## gfm1 Elongation factor G, mitochondrial in Danio rerio

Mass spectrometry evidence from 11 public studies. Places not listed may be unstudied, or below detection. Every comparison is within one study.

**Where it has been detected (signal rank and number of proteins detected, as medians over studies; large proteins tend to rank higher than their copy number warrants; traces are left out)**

brain — rank 210 of 800 (1 study)
retina — rank 280 of 1300 (1 study)
PAC2 cells — rank 790 of 6400 (1 study)
sperm — rank 790 of 4700 (1 study)
ventricle — rank 1300 of 5000 (1 study)
atrium — rank 1500 of 5300 (1 study)
liver — rank 1600 of 5200 (1 study)
larval trunk — rank 2400 of 5700 (1 study)
eye — rank 1800 of 2700 (1 study)
larva — rank 2800 of 6000 (1 study)
embryo — rank 3100 of 5700 (2 studies, 1800 to 4500)

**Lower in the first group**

bbs1 knockout vs wild type — whole eyes of adult zebrafish — 9.9-fold (n=4)
day 28 (late stationary phase) vs day 4 (early exponential phase) — zebrafish PAC2 embryonic cell line cultured cells — 2.1-fold (n=3)
day 18 (early stationary phase) vs day 7 (mid-exponential phase) — zebrafish PAC2 embryonic cell line cultured cells — 2.4-fold (n=3)